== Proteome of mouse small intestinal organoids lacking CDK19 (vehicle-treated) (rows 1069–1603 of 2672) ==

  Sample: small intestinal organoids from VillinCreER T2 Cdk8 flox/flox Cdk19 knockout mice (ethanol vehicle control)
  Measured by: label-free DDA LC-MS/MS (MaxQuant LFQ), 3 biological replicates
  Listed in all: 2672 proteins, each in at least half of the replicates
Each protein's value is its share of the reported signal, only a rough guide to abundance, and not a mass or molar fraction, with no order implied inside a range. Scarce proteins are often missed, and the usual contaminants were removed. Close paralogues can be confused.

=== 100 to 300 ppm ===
Abhd14b; Acss2; Add3; Adss2; Ahsa1; Aimp2; Akap8; Arpc4; Asns; Atp2b1; Calml4; Cd2ap; Cisd1; Cope.
Cstf2; Ctsd; Dnaja3; Dsc2; Dynll1; Eif3h; Ethe1; Fblim1; Glrx; Impa1; Irf2bp2; Larp1; Lcp1; Lig1.
Maob; Mecr; Metap1; Mmut; Mptx1; Mri1; Ndufa9; Ndufb11; Nmt1; Nup50; Nup93; Nup98; Pitpna; Pitrm1.
Ppa2; Prkar2a; Prpf40a; Psmd3; Raver1; RTRAF; Sae1; Sart1; Sdf2l1; Septin7; Sf3a3; Smc3; Snx2; Tcea1.
Tecr; Tmed2; Tomm40; Tor1aip2; Trmt112; Tst; Ube2i; Ugp2; Ush1c; Vamp3; Yars1.

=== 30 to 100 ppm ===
Abcf1; Abcf2; Abi1; Abracl; Acad9; Acadsb; Acot1/Acot6/Acot4/…; Acot13; Acp1; Acsf2; Acss1; Actl6a; Acy1; Adam10; Afdn; Afg3l2; Ahcyl1; Ak4; Akr1b1; Alad; Aldh16a1; Aldh1l1; Aldh5a1; Aldoc; Anks4b; Anxa3; Anxa7.
Ap1m2; Ap2m1; Apeh; Apool; Arf5; Arfgap3; Arfgef1; Arid1a; Arl8b/Arl8a; Arpp19; As3mt; Asah2; Asl; Asph; Atad1; Atl2; Atl3; Atp6v1e1; Atp6v1g1; Atp8b1; Atxn2l; Bag6; Baiap2l1; Bax; Bche; Bcl2l15; Blmh.
Blvra; Bola1; Bub3; Ca9; Cab39; Capns1; Carhsp1; Cars1; Casp1; Casp3; Casp7; Casp8; Ccar1; Ccar2; Cd38; Cd81; Cd9; Cdhr2; Cdhr5; Ceacam1; Celf1; Cers2; Cers6; Ces1d; Chchd4; Cherp; Chordc1.
Chp1; Chtop; Cisd2; Cldn3; Clic5; Clpp; Clps; Clptm1; Clpx; Cmas; Cmbl; Cnn3; Cnot1; Coa3; Comt; Copg2; Cops2; Cops3; Copz1; Coq9; Coro2a; Cox17; Cpox; Cpped1; Cpt2; Creld2; Csde1.
Csrp2; Cstb; Ctbp2; Ctcf; Cth; Cul1; Cxadr; Cyp2b10; Cyp2c29; Dad1; Dag1; Dazap1; Dbt; Ddc; Ddi2; Ddx19a; Ddx46; Defa5; Dera; Dhcr7; Dhfr; Dhrs11; Dlg1; Dnajc2; Dnajc3; Dnajc7; Dnajc8.
Dnttip2; Dync1i2; Dync1li1; Dynlt1; Ecpas; Eea1; Efl1; Eif4a2; Eif4g2; Emc1; Emd; Eps8; Ergic1; Etf1; Faah; Fahd1; Fam136a; Fam234a; Fbln1; Fgfbp1; Fkbp8; Fxr1; Galm; Galnt7; Gar1; Gclm; Gfm1.
Gfus; Gipc2; Glb1; Glrx5; Gmfb; Gmppb; Gnai2; Gnai3; Gnas; Got1; Gphn; Grn; Gstt1; Gstt3; H2-K1; Hars1; Hdhd3; Heph; Hexim1; Hgs; Hibadh; Hint2; Hm13; Hmgcl; Hmox2; Hnf4a; Hnrnpdl.
Hnrnph2; Hnrnpll; Hook1; Hp1bp3; Hsd17b11; Hsd17b13; Hsd17b8; Huwe1; Iap; Ifitm2; Igf2r; Ik; Ilf2; Ints7; Iqgap2; Itpa; Ivd; Jpt2; Kgd4; Khk; Klc4; Klk1; Kpna3; Kpna4; Lamtor1; Lgals3; Lin7c.
Lpcat3; Lrba; Lrrc47; Lsm6; Lypla2; M6pr; Macrod1; Magt1; Man2a1; Map2k1; Map4; Mapk13; Mapre2; Mark2; Mat2b; Metap2; Mettl26; Mia3; Mical1; Micos13; Mix23; Mme; Mogat2; Mogs; Mpst; Mrpl1; Mrpl40.
Mrps22; Mrps27; Mrps31; Mrps34; Mrps35; Mrps7; Msra; Mta2; Mtap; Mtco1; Mtrex; Mvd; Mvk; Mycbp; Mydgf; Myg1; Myo18a; Myo5b; Naga; Nat10; Naxe; Ncbp1; Ncln; Ncstn; Ndufa13; Ndufa3; Ndufb1.
Ndufb3; Ndufb5; Ndufb7; Ndufb8; Ndufb9; Ndufc2; Ndufs4; Ndufs5; Nedd4; Nfs1; Nfu1; Nhp2; Nipsnap1; Nit2; Nop2; Npc1l1; Nptn; Nucks1; Nudcd2; Nudt21; Nup133; Nup155; Nup210; Nup214; Ociad1; Ociad2; Ogt.
Opa1; Osbp; Ostf1; Oxsr1; Pabpn1; Paics; Papss1; Parp1; Pawr; Pcca; Pccb; Pcmt1; Pcyt2; Pdcd6; Pdhx; Pfdn2; Pglyrp1; Phf5a; Picalm; Plaa; Plpbp; Plscr1; Plxnb2; Pmpca; Polr2h; Ppif; Ppil1.
Ppp1cb; Ppp1r7; Ppp2r2a; Ppp4r2; Prkaa1; Prmt1; Prmt5; Prpf6; Prps2; Prpsap1; Prrc2a; Prxl2a; Psip1; Psmb3; Psmd14; Psmd5; Psmd8; Psme3; Ptrh2; Purb; Pycr2; Pycr3; Pygb; Rab10; Rab18; Rab5c; Rab6a/Rab6b.
Rab8a/Rab8b; Rad21; Rae1; Rala; Raly; Ranbp3; Rbm10; Reep6; Rida; Rnps1; Rpl36a; Rpl37a; Rpl38; Rprd1b; Rps24; Ruvbl2; Sacm1l; Samhd1; Samm50; Sap18; Sart3; Scaf8; Scpep1; Sdhc; Sec22b; Sec23b; Sec63.
Sepsecs; Sf3a2; Sf3b5; Sgpl1; Sgta; Sh3bgrl; Sh3bgrl3; Slc16a1; Slc1a4; Slc1a5; Slc25a10; Slc25a11; Slc27a4; Slk; Sltm; Smarca4; Smarcc1; Smarcc2; Smarce1; Smc2; Smc4; Snap23; Snrnp40; Snrpc; Snrpd1; Snrpf; Snrpg.
Snx3; Snx5; Snx9; Spint1; Spint2; Srm; Srp54; Srp68; Srrm1; Srsf10; Ssbp1; Stard10; Stk24; Stt3b; Stx12; Stx7; Stxbp2; Sugt1; Sumo1; Supt5h; Surf4; Synj2bp; Tax1bp3; Tbcd; Tcerg1; Tes; Tfam.
Tgm2; Thop1; Timm10; Timm44; Timm8b; Timm9; Tjp1; Tm9sf4; Tmed4; Tmem30b; Tnks1bp1; Top2b; Tpd52l2; Tpk1; Tsn; Tubb2b/Tubb2a; Txn2; Txndc12; U2surp; Ubap2; Ube2m; Ufm1; Ugt1a1; Umps; Uqcr10; Vac14; Vamp8.
Vapb; Vbp1; Xrn2; Ythdf2; Zc3h15; Zc3h18; Zcchc8; Znf207; Znrd2.